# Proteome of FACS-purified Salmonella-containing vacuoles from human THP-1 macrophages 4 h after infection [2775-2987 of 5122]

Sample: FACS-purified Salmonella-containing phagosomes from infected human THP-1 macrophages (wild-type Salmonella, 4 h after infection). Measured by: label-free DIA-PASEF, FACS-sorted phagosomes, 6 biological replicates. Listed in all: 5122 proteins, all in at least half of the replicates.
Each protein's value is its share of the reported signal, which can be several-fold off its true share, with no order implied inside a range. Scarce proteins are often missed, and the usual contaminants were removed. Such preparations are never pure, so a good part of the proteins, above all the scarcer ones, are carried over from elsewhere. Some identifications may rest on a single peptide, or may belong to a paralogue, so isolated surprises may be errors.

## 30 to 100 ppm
* accD – Acetyl-coenzyme A carboxylase carboxyl transferase subunit beta [A0A0H3NFF4] from Salmonella enterica
* ACP1 – Low molecular weight phosphotyrosine protein phosphatase [P24666] from Homo sapiens — known location: cytoplasm
* ADAM9 – Disintegrin and metalloproteinase domain-containing protein 9 [Q13443] from Homo sapiens — known location: cell membrane and secreted
* agp – Bifunctional glucose-1-phosphatase/inositol phosphatase [A0A0H3NFF1] from Salmonella enterica
* ALG2 – Alpha-1,3/1,6-mannosyltransferase ALG2 [Q9H553] from Homo sapiens — known location: endoplasmic reticulum
* APBB1IP – Amyloid beta A4 precursor protein-binding family B member 1-interacting protein [Q7Z5R6] from Homo sapiens — known location: cell membrane and cell projection
* ARCN1 – Coatomer subunit delta [P48444] from Homo sapiens — known location: cytoplasm and Golgi
* ARHGAP17 – Rho GTPase-activating protein 17 [Q68EM7] from Homo sapiens — known location: membrane and cytoplasm
* ARL15 – ADP-ribosylation factor-like protein 15 [Q9NXU5] from Homo sapiens
* artI – Arginine-binding periplasmic protein 1 [A0A0H3NEU6] from Salmonella enterica
* ASMTL – Probable bifunctional dTTP/UTP pyrophosphatase/methyltransferase protein [O95671] from Homo sapiens
* asnA – Aspartate--ammonia ligase [A0A0H3NNB2] from Salmonella enterica
* ATP23 – Mitochondrial inner membrane protease ATP23 homolog [Q9Y6H3] from Homo sapiens
* atpH – ATP synthase subunit delta [A0A0H3NHR1] from Salmonella enterica
* AZU1 – Azurocidin [P20160] from Homo sapiens — known location: cytoplasmic granule membrane
* B3GNT8 – UDP-GlcNAc:betaGal beta-1,3-N-acetylglucosaminyltransferase 8 [Q7Z7M8] from Homo sapiens — known location: Golgi
* CAVIN1 – Caveolae-associated protein 1 [Q6NZI2] from Homo sapiens — known location: membrane and caveola
* CD151 – CD151 antigen [P48509] from Homo sapiens — known location: cell membrane
* CD300A – CMRF35-like molecule 8 [Q9UGN4] from Homo sapiens — known location: cell membrane
* COA6 – Cytochrome c oxidase assembly factor 6 homolog [Q5JTJ3] from Homo sapiens — known location: mitochondrion
* COL6A2 – Collagen alpha-2(VI) chain [P12110] from Homo sapiens — known location: secreted and extracellular space
* COX11 – Cytochrome c oxidase assembly protein COX11, mitochondrial [Q9Y6N1] from Homo sapiens — known location: mitochondrion
* CSGALNACT2 – Chondroitin sulfate N-acetylgalactosaminyltransferase 2 [Q8N6G5] from Homo sapiens — known location: Golgi
* CSNK1A1 – Casein kinase I isoform alpha [P48729] from Homo sapiens — known location: cytoplasm and cytoskeleton
* cyoB – Cytochrome bo(3) ubiquinol oxidase subunit 1 [A0A0H3N8D3] from Salmonella enterica
* DBI – Acyl-CoA-binding protein [P07108] from Homo sapiens — known location: endoplasmic reticulum and Golgi
* DCAKD – Dephospho-CoA kinase domain-containing protein [Q8WVC6] from Homo sapiens
* DDB1 – DNA damage-binding protein 1 [Q16531] from Homo sapiens — known location: cytoplasm and nucleus
* deoC – Deoxyribose-phosphate aldolase [A0A0H3NLC5] from Salmonella enterica
* DHRS1 – Dehydrogenase/reductase SDR family member 1 [Q96LJ7] from Homo sapiens — known location: endoplasmic reticulum
* dld – Quinone-dependent D-lactate dehydrogenase [A0A0H3NDH4] from Salmonella enterica
* DYNLRB1 – Dynein light chain roadblock-type 1 [Q9NP97] from Homo sapiens — known location: cytoplasm and cytoskeleton
* EBI3 – Interleukin-27 subunit beta [Q14213] from Homo sapiens — known location: secreted
* EIF2AK2 – Interferon-induced, double-stranded RNA-activated protein kinase [P19525] from Homo sapiens — known location: cytoplasm and nucleus
* EIF2S1 – Eukaryotic translation initiation factor 2 subunit 1 [P05198] from Homo sapiens — known location: cytoplasm and stress granule
* EIF3B – Eukaryotic translation initiation factor 3 subunit B [P55884] from Homo sapiens — known location: cytoplasm and stress granule
* EIF3C/EIF3CL – Eukaryotic translation initiation factor 3 subunit C [Q99613] from Homo sapiens — known location: cytoplasm
* EIF3L – Eukaryotic translation initiation factor 3 subunit L [Q9Y262] from Homo sapiens — known location: cytoplasm
* ELMO1 – Engulfment and cell motility protein 1 [Q92556] from Homo sapiens — known location: cytoplasm and cell membrane
* exbB – Biopolymer transport protein ExbB [A0A0H3NG04] from Salmonella enterica
* GALNT12 – Polypeptide N-acetylgalactosaminyltransferase 12 [Q8IXK2] from Homo sapiens — known location: Golgi
* GBE1 – 1,4-alpha-glucan-branching enzyme [Q04446] from Homo sapiens
* gcpE – 4-hydroxy-3-methylbut-2-en-1-yl diphosphate synthase (flavodoxin) [A0A0H3NKD9] from Salmonella enterica
* GDE1 – Glycerophosphodiester phosphodiesterase 1 [Q9NZC3] from Homo sapiens — known location: cell membrane and cytoplasmic vesicle membrane
* GLA – Alpha-galactosidase A [P06280] from Homo sapiens — known location: lysosome
* GRIK1 – Glutamate receptor ionotropic, kainate 1 [P39086] from Homo sapiens — known location: cell membrane and postsynaptic cell membrane
* grpE – Protein GrpE [A0A0H3NGG5] from Salmonella enterica
* guaA – GMP synthase [glutamine-hydrolyzing] [A0A0H3NFY6] from Salmonella enterica
* HELZ2 – 3'-5' exoribonuclease HELZ2 [Q9BYK8] from Homo sapiens — known location: cytoplasm
* HIP1 – Huntingtin-interacting protein 1 [O00291] from Homo sapiens — known location: cytoplasm and nucleus
* hisS – Histidine--tRNA ligase [A0A0H3NEA5] from Salmonella enterica
* HSCB – Iron-sulfur cluster co-chaperone protein HscB [Q8IWL3] from Homo sapiens — known location: cytoplasm and mitochondrion
* ILF3 – Interleukin enhancer-binding factor 3 [Q12906] from Homo sapiens — known location: nucleus and nucleolus
* KIAA0319L – Dyslexia-associated protein KIAA0319-like protein [Q8IZA0] from Homo sapiens — known location: cytoplasmic granule membrane and Golgi
* malE – Maltodextrin-binding protein [A0A0H3NIS1] from Salmonella enterica
* MATR3 – Matrin-3 [P43243] from Homo sapiens — known location: nucleus
* MCEE – Methylmalonyl-CoA epimerase, mitochondrial [Q96PE7] from Homo sapiens — known location: mitochondrion
* MCUR1 – Mitochondrial calcium uniporter regulator 1 [Q96AQ8] from Homo sapiens — known location: mitochondrion
* mdoB – Hypothetical phosphoglycerol transferase [A0A0H3NJE9] from Salmonella enterica
* metG – Methionine--tRNA ligase [A0A0H3ND82] from Salmonella enterica
* MFN1 – Mitofusin-1 [Q8IWA4] from Homo sapiens — known location: mitochondrion and cytoplasm
* MTERF4 – Transcription termination factor 4, mitochondrial [Q7Z6M4] from Homo sapiens — known location: mitochondrion
* MTRF1 – Peptide chain release factor 1, mitochondrial [O75570] from Homo sapiens — known location: mitochondrion
* MTX3 – Metaxin-3 [Q5HYI7] from Homo sapiens — known location: mitochondrion
* NAXD – ATP-dependent (S)-NAD(P)H-hydrate dehydratase [Q8IW45] from Homo sapiens — known location: mitochondrion
* NCKAP1L – Nck-associated protein 1-like [P55160] from Homo sapiens — known location: cell membrane and cytoplasm
* NF2 – Merlin [P35240] from Homo sapiens — known location: cell projection and filopodium membrane
* NIBAN2 – Protein Niban 2 [Q96TA1] from Homo sapiens — known location: cytoplasm and cytosol
* NME4 – Nucleoside diphosphate kinase, mitochondrial [O00746] from Homo sapiens — known location: mitochondrion
* NUDT8 – Mitochondrial coenzyme A diphosphatase NUDT8 [Q8WV74] from Homo sapiens — known location: mitochondrion
* nuoB – NADH-quinone oxidoreductase subunit B [A0A0H3NDQ5] from Salmonella enterica
* NUP153 – Nuclear pore complex protein Nup153 [P49790] from Homo sapiens — known location: nucleus and nuclear pore complex
* NUP160 – Nuclear pore complex protein Nup160 [Q12769] from Homo sapiens — known location: nucleus and nuclear pore complex
* NUP85 – Nuclear pore complex protein Nup85 [Q9BW27] from Homo sapiens — known location: nucleus and nuclear pore complex
* OMA1 – Metalloendopeptidase OMA1, mitochondrial [Q96E52] from Homo sapiens — known location: mitochondrion
* ORMDL1 – ORM1-like protein 1 [Q9P0S3] from Homo sapiens — known location: endoplasmic reticulum
* OSBPL1A – Oxysterol-binding protein-related protein 1 [Q9BXW6] from Homo sapiens — known location: late endosome
* otsA – Trehalose-6-phosphate synthase [E1WGG8] from Salmonella enterica
* PALS2 – Protein PALS2 [Q9NZW5] from Homo sapiens — known location: membrane
* PDCD11 – Protein RRP5 homolog [Q14690] from Homo sapiens — known location: nucleus and nucleolus
* PDLIM4 – PDZ and LIM domain protein 4 [P50479] from Homo sapiens — known location: cytoplasm and cytoskeleton
* PDS5A – Sister chromatid cohesion protein PDS5 homolog A [Q29RF7] from Homo sapiens — known location: nucleus
* pepB – Peptidase B [A0A0H3NG11] from Salmonella enterica
* PES1 – Pescadillo homolog [O00541] from Homo sapiens — known location: nucleus and nucleolus
* PFKL – ATP-dependent 6-phosphofructokinase, liver type [P17858] from Homo sapiens — known location: cytoplasm
* pgtE – Omptin family outer membrane protease PgtE [A0A0H3NE16] from Salmonella enterica
* PI4KA – Phosphatidylinositol 4-kinase alpha [P42356] from Homo sapiens — known location: cytoplasm and cell membrane
* PIGBOS1 – Protein PIGBOS1 [A0A0B4J2F0] from Homo sapiens — known location: mitochondrion
* PPTC7 – Protein phosphatase PTC7 homolog [Q8NI37] from Homo sapiens — known location: mitochondrion
* PRPS1 – Ribose-phosphate pyrophosphokinase 1 [P60891] from Homo sapiens
* PSMA2 – Proteasome subunit alpha type-2 [P25787] from Homo sapiens — known location: cytoplasm and nucleus
* PSME2 – Proteasome activator complex subunit 2 [Q9UL46] from Homo sapiens
* PTDSS2 – Phosphatidylserine synthase 2 [Q9BVG9] from Homo sapiens — known location: endoplasmic reticulum
* PTPRA – Receptor-type tyrosine-protein phosphatase alpha [P18433] from Homo sapiens — known location: cell membrane and cell junction
* purG – Phosphoribosylformylglycinamidine synthase [A0A0H3NPU7] from Salmonella enterica
* PYCR1 – Pyrroline-5-carboxylate reductase 1, mitochondrial [P32322] from Homo sapiens — known location: mitochondrion
* pyrG – CTP synthase [A0A0H3NFG7] from Salmonella enterica
* RAB9A – Ras-related protein Rab-9A [P51151] from Homo sapiens — known location: cell membrane and endoplasmic reticulum
* rfbG – CDP-glucose 4,6-dehydratase [A0A0H3NIM7] from Salmonella enterica
* S100A14 – Protein S100-A14 [Q9HCY8] from Homo sapiens — known location: cytoplasm
* SCAP – Sterol regulatory element-binding protein cleavage-activating protein [Q12770] from Homo sapiens — known location: endoplasmic reticulum and Golgi
* SLC15A4 – Solute carrier family 15 member 4 [Q8N697] from Homo sapiens — known location: lysosome and endosome membrane
* SLC66A1 – Lysosomal amino acid transporter 1 homolog [Q6ZP29] from Homo sapiens — known location: lysosome
* SLC9A6 – Sodium/hydrogen exchanger 6 [Q92581] from Homo sapiens — known location: endosome membrane and recycling endosome membrane
* SPPL2B – Signal peptide peptidase-like 2B [Q8TCT7] from Homo sapiens — known location: cell membrane and Golgi
* SRSF1 – Serine/arginine-rich splicing factor 1 [Q07955] from Homo sapiens — known location: cytoplasm and nucleus
* SYVN1 – E3 ubiquitin-protein ligase synoviolin [Q86TM6] from Homo sapiens — known location: endoplasmic reticulum
* TARS1 – Threonine--tRNA ligase 1, cytoplasmic [P26639] from Homo sapiens — known location: cytoplasm
* TBC1D9B – TBC1 domain family member 9B [Q66K14] from Homo sapiens — known location: membrane
* TCOF1 – Treacle protein [Q13428] from Homo sapiens — known location: nucleus and nucleolus
* TES – Testin [Q9UGI8] from Homo sapiens — known location: cytoplasm and cell junction
* THG1L – Probable tRNA(His) guanylyltransferase [Q9NWX6] from Homo sapiens — known location: cytoplasm and mitochondrion
* TMEM126B – Complex I assembly factor TMEM126B, mitochondrial [Q8IUX1] from Homo sapiens — known location: mitochondrion
* TMEM128 – Transmembrane protein 128 [Q5BJH2] from Homo sapiens — known location: membrane
* TMEM186 – Transmembrane protein 186 [Q96B77] from Homo sapiens — known location: mitochondrion
* TMEM259 – Membralin [Q4ZIN3] from Homo sapiens — known location: endoplasmic reticulum
* TMEM38B – Trimeric intracellular cation channel type B [Q9NVV0] from Homo sapiens — known location: endoplasmic reticulum
* TMOD3 – Tropomodulin-3 [Q9NYL9] from Homo sapiens — known location: cytoplasm and cytoskeleton
* TNFAIP2 – Tumor necrosis factor alpha-induced protein 2 [Q03169] from Homo sapiens
* TNS1 – Tensin-1 [Q9HBL0] from Homo sapiens — known location: cell surface and cell junction
* tolB – Tol-Pal system protein TolB [A0A0H3N961] from Salmonella enterica
* TRMT11 – tRNA (guanine(10)-N(2))-methyltransferase TRMT11 [Q7Z4G4] from Homo sapiens — known location: cytoplasm
* trpC – Multifunctional fusion protein [A0A0H3NDH7] from Salmonella enterica
* WDR48 – WD repeat-containing protein 48 [Q8TAF3] from Homo sapiens — known location: nucleus and cytoplasm
* ybjQ – UPF0145 protein YbjQ [A0A0H3NBA3] from Salmonella enterica
* ydgJ – Hypothetical oxidoreductase [A0A0H3NBC9] from Salmonella enterica
* yhbO – Type 1 glutamine amidotransferase [A0A0H3NS87] from Salmonella enterica
* YIPF5 – Protein YIPF5 [Q969M3] from Homo sapiens — known location: endoplasmic reticulum and Golgi

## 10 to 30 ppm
* ACTG2 – Actin, gamma-enteric smooth muscle [P63267] from Homo sapiens — known location: cytoplasm and cytoskeleton
* ALG10 – Dol-P-Glc:Glc(2)Man(9)GlcNAc(2)-PP-Dol alpha-1,2-glucosyltransferase [Q5BKT4] from Homo sapiens — known location: endoplasmic reticulum
* aph(3'')-Ib – Aminoglycoside 3'-phosphotransferase [A0A0H3P0A4] from Salmonella enterica
* ATXN2L – Ataxin-2-like protein [Q8WWM7] from Homo sapiens — known location: membrane and cytoplasm
* BAG6 – Large proline-rich protein BAG6 [P46379] from Homo sapiens — known location: cytoplasm and cytosol
* btuE – Thioredoxin/glutathione peroxidase BtuE [A0A0H3NAS5] from Salmonella enterica
* CNN2 – Calponin-2 [Q99439] from Homo sapiens
* CST6 – Cystatin-M [Q15828] from Homo sapiens — known location: secreted
* CUL2 – Cullin-2 [Q13617] from Homo sapiens — known location: nucleus
* DDX60L – Probable ATP-dependent RNA helicase DDX60-like [Q5H9U9] from Homo sapiens
* DNLZ – DNL-type zinc finger protein [Q5SXM8] from Homo sapiens — known location: mitochondrion
* DUSP23 – Dual specificity protein phosphatase 23 [Q9BVJ7] from Homo sapiens — known location: cytoplasm and cytosol
* EIF2S2 – Eukaryotic translation initiation factor 2 subunit 2 [P20042] from Homo sapiens — known location: cytoplasm and cytosol
* ENDOG – Endonuclease G, mitochondrial [Q14249] from Homo sapiens — known location: mitochondrion
* ENPP4 – Bis(5'-adenosyl)-triphosphatase ENPP4 [Q9Y6X5] from Homo sapiens — known location: cell membrane
* EXOC1 – Exocyst complex component 1 [Q9NV70] from Homo sapiens — known location: midbody and midbody ring
* FKBP4 – Peptidyl-prolyl cis-trans isomerase FKBP4 [Q02790] from Homo sapiens — known location: cytoplasm and cytosol
* frdB – Fumarate reductase iron-sulfur subunit [A0A0H3NKR2] from Salmonella enterica
* ftn – Ferritin [A0A0H3NE04] from Salmonella enterica
* gcd – Glucose dehydrogenase [A0A0H3N7N9] from Salmonella enterica
* GTPBP8 – GTP-binding protein 8 [Q8N3Z3] from Homo sapiens
* HNRNPF – Heterogeneous nuclear ribonucleoprotein F [P52597] from Homo sapiens — known location: nucleus and nucleoplasm
* HSD17B8 – (3R)-3-hydroxyacyl-CoA dehydrogenase [Q92506] from Homo sapiens — known location: mitochondrion
* iadA – Isoaspartyl dipeptidase [A0A0H3NWA8] from Salmonella enterica
* invB – Chaperone protein for type III secretion system effectors [A0A0H3NF99] from Salmonella enterica
* ITGA4 – Integrin alpha-4 [P13612] from Homo sapiens — known location: membrane
* ITPRIP – Inositol 1,4,5-trisphosphate receptor-interacting protein [Q8IWB1] from Homo sapiens — known location: cell membrane and nucleus
* KIDINS220 – Kinase D-interacting substrate of 220 kDa [Q9ULH0] from Homo sapiens — known location: membrane and late endosome
* leuS – Leucine--tRNA ligase [A0A0H3NE63] from Salmonella enterica
* LRRC57 – Leucine-rich repeat-containing protein 57 [Q8N9N7] from Homo sapiens — known location: membrane
* moaB – Molybdenum cofactor biosynthesis protein B [A0A0H3NJ96] from Salmonella enterica
* MRM2 – rRNA methyltransferase 2, mitochondrial [Q9UI43] from Homo sapiens — known location: mitochondrion
* MYG1 – MYG1 exonuclease [Q9HB07] from Homo sapiens — known location: nucleus and nucleoplasm
* MYO18A – Unconventional myosin-XVIIIa [Q92614] from Homo sapiens — known location: Golgi and cytoplasm
* nagB – Glucosamine-6-phosphate deaminase [A0A0H3NAQ1] from Salmonella enterica
* NECTIN2 – Nectin-2 [Q92692] from Homo sapiens — known location: cell membrane
* NFXL1 – NF-X1-type zinc finger protein NFXL1 [Q6ZNB6] from Homo sapiens — known location: membrane
* NOMO2 – BOS complex subunit NOMO2 [Q5JPE7] from Homo sapiens — known location: endoplasmic reticulum
* NUBPL – Iron-sulfur cluster transfer protein NUBPL [Q8TB37] from Homo sapiens — known location: mitochondrion
* NUP133 – Nuclear pore complex protein Nup133 [Q8WUM0] from Homo sapiens — known location: nucleus and nuclear pore complex
* NUP35 – Nucleoporin NUP35 [Q8NFH5] from Homo sapiens — known location: nucleus and nuclear pore complex
* PDE3B – cGMP-inhibited 3',5'-cyclic phosphodiesterase 3B [Q13370] from Homo sapiens — known location: membrane
* PEX6 – Peroxisomal ATPase PEX6 [Q13608] from Homo sapiens — known location: cytoplasm and cytosol
* PGD – 6-phosphogluconate dehydrogenase, decarboxylating [P52209] from Homo sapiens — known location: cytoplasm
* PHKA2 – Phosphorylase b kinase regulatory subunit alpha, liver isoform [P46019] from Homo sapiens — known location: cell membrane
* PPP3CA – Protein phosphatase 3 catalytic subunit alpha [Q08209] from Homo sapiens — known location: cytoplasm and cell membrane
* prlC – oligopeptidase A [A0A0H3NTD0] from Salmonella enterica
* PSMC1 – 26S proteasome regulatory subunit 4 [P62191] from Homo sapiens — known location: cytoplasm and nucleus
* PSMD12 – 26S proteasome non-ATPase regulatory subunit 12 [O00232] from Homo sapiens
* PTRH1 – Peptidyl-tRNA hydrolase [Q86Y79] from Homo sapiens
* purH – Bifunctional purine biosynthesis protein PurH [A0A0H3NV83] from Salmonella enterica
* PYGL – Glycogen phosphorylase, liver form [P06737] from Homo sapiens — known location: cytoplasm and cytosol
* RAB3D – Ras-related protein Rab-3D [O95716] from Homo sapiens — known location: cell membrane
* RAB4A – Ras-related protein Rab-4A [P20338] from Homo sapiens — known location: membrane and cytoplasm
* recA – Protein RecA [A0A0H3NF40] from Salmonella enterica
* RHBDD1 – Rhomboid-related protein 4 [Q8TEB9] from Homo sapiens — known location: endoplasmic reticulum and mitochondrion
* RRP1 – Ribosomal RNA processing protein 1 homolog A [P56182] from Homo sapiens — known location: nucleus and nucleolus
* SAMD9 – Sterile alpha motif domain-containing protein 9 [Q5K651] from Homo sapiens — known location: cytoplasm
* secB – Protein-export protein SecB [A0A0H3NTP1] from Salmonella enterica
* SERPINB7 – Serpin B7 [O75635] from Homo sapiens — known location: cytoplasm
* SL1344_1723 – Glutamate dehydrogenase [A0A0H3NC31] from Salmonella enterica
* SLC35A2 – UDP-galactose translocator [P78381] from Homo sapiens — known location: endoplasmic reticulum and Golgi
* SLC39A10 – Zinc transporter ZIP10 [Q9ULF5] from Homo sapiens — known location: cell membrane and apical cell membrane
* SMARCA5 – SWI/SNF-related matrix-associated actin-dependent regulator of chromatin subfamily A member 5 [O60264] from Homo sapiens — known location: nucleus and chromosome
* SNRNP200 – U5 small nuclear ribonucleoprotein 200 kDa helicase [O75643] from Homo sapiens — known location: nucleus
* SNRPA1 – U2 small nuclear ribonucleoprotein A' [P09661] from Homo sapiens — known location: nucleus
* SNRPE – Small nuclear ribonucleoprotein E [P62304] from Homo sapiens — known location: cytoplasm and cytosol
* SNX2 – Sorting nexin-2 [O60749] from Homo sapiens — known location: early endosome membrane and cell projection
* SPRTN – DNA-dependent metalloprotease SPRTN [Q9H040] from Homo sapiens — known location: nucleus and chromosome
* ST7 – Suppressor of tumorigenicity 7 protein [Q9NRC1] from Homo sapiens — known location: membrane
* TBL3 – Transducin beta-like protein 3 [Q12788] from Homo sapiens — known location: nucleus and nucleolus
* TDRKH – Tudor and KH domain-containing protein [Q9Y2W6] from Homo sapiens — known location: cytoplasm and mitochondrion
* TM6SF1 – Transmembrane 6 superfamily member 1 [Q9BZW5] from Homo sapiens — known location: lysosome
* TMEM87A – Transmembrane protein 87A [Q8NBN3] from Homo sapiens — known location: cell membrane and Golgi
* trg – HAMP domain-containing protein [A0A0H3NGY0] from Salmonella enterica
* trpE – Anthranilate synthase component 1 [A0A0H3NC57] from Salmonella enterica
* UBL3 – Ubiquitin-like protein 3 [O95164] from Homo sapiens — known location: cell membrane
* UNC45A – Protein unc-45 homolog A [Q9H3U1] from Homo sapiens — known location: cytoplasm and perinuclear region
* UTP11 – Probable U3 small nucleolar RNA-associated protein 11 [Q9Y3A2] from Homo sapiens — known location: nucleus and nucleolus
* VAV1 – Proto-oncogene vav [P15498] from Homo sapiens
* WASF2 – Actin-binding protein WASF2 [Q9Y6W5] from Homo sapiens — known location: cytoplasm and cytoskeleton
* WDR36 – WD repeat-containing protein 36 [Q8NI36] from Homo sapiens — known location: nucleus and nucleolus
* yccJ – Cytoplasmic protein [A0A0H3NAG4] from Salmonella enterica
* ydjA – Putative NAD(P)H nitroreductase [A0A0H3NAL3] from Salmonella enterica
* yfcD – Uncharacterized Nudix hydrolase YfcD [A0A0H3NFD4] from Salmonella enterica